## ubiJ (Ubiquinone biosynthesis accessory factor UbiJ), Pseudomonas aeruginosa

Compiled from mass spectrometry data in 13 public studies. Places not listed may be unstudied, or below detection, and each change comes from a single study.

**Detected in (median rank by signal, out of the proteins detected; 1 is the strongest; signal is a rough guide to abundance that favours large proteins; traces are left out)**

• cultured cells — #1300 of 3100 (10 studies, middle half 1200 to 1400)
• cultured cells (Pseudomonas aeruginosa with Pseudomonas phage phiKZ) — #1500 of 3000 (2 studies, 1300 to 1700)
• cultured cells (Pseudomonas aeruginosa with Pseudomonas phage WCHPA-P1) — #2400 of 3400 (1 study)

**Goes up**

• carbenicillin (4 h) vs untreated 4 h control [Pseudomonas aeruginosa clinical isolate LESB58 grown in cation-adjusted Mueller-Hinton broth]: 1.7× (n=4)

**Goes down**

• oxaborole-resistant mutant 5 vs wild type [Pseudomonas aeruginosa cultured in LB medium to early stationary phase]: 2.4× (n=4)
• oxaborole-resistant mutant 7 vs wild type [Pseudomonas aeruginosa cultured in LB medium to early stationary phase]: 2.9× (n=4)
• oxaborole-resistant mutant 10 vs wild type [Pseudomonas aeruginosa cultured in LB medium to early stationary phase]: 4.1× (n=4)
• oxaborole-resistant mutant 11 vs wild type [Pseudomonas aeruginosa cultured in LB medium to early stationary phase]: 2.1× (n=4)
• nutrient-replete growth vs 48 h nitrogen starvation [Pseudomonas aeruginosa UCBPP-PA14 cells in MOPS minimal medium]: 1.9× (n=4)